== Long-chain triglyceride ketogenic diet versus control diet: acylcarnitines in WM47 melanoma xenografts in mice ==

WM47 human melanoma cells were grown as xenografts in immunocompromised mice. The mice were then fed a control diet or a long-chain triglyceride-based ketogenic diet, which is high in fat and low in carbohydrate. Tumors were analysed with a targeted assay for carnitine and acylcarnitines.

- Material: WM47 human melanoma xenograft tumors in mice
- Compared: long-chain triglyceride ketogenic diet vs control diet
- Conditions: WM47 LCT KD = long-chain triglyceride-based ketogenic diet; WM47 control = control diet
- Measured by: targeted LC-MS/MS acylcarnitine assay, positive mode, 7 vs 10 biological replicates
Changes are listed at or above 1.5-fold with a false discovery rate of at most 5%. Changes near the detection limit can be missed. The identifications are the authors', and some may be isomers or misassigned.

Of 28 compounds tested, 11 were higher and none lower in “WM47 LCT KD” than in “WM47 control”.

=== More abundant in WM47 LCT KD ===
- CAR 4:0;OH: 6.6x, 7/7 agree, q=2e-13
- CAR 12:0;OH: 1.9x, 7/7 agree, q=2e-05
- CAR 2:0: 1.9x, 7/7 agree, q=4e-06
- Tetradecadienoic acid: 1.6x, 7/7 agree, q=0.008
- CAR 16:1;OH: 1.6x, 7/7 agree, q=0.002
- CAR 6:0;OH: 1.6x, 7/7 agree, q=0.0002
- CAR 4:0: 1.6x, 7/7 agree, q=0.0002
- CAR 16:0;OH: 1.5x, 7/7 agree, q=0.01
- CAR 3:0: 1.5x, 7/7 agree, q=0.002
- Hydroxyoctadecenoic acid: 1.5x, 7/7 agree, q=0.004
- CAR DC5:0;3Me: 1.5x, 7/7 agree, q=0.0001

Hydroxybutyrylcarnitine (CAR 4:0;OH) increases more than sixfold. It is accompanied by rises in acetylcarnitine (CAR 2:0), propionyl- and butyrylcarnitine, and several hydroxylated acylcarnitines. Together these suggest a greater supply of acetyl groups from fat and ketone body breakdown. The tumor samples also contain mouse stroma and blood.